Vitis vinifera VIT_09s0054g00010 60S ribosomal protein L7-4

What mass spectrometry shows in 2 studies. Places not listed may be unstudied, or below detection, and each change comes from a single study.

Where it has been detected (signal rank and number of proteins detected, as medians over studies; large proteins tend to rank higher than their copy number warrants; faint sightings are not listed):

- leaf petiole (Vitis vinifera with Grapevine red blotch virus)	#380 of 4000 (1 study)
- leaf petiole	#380 of 3900 (1 study)
- berry skin	#660 of 1000 (1 study)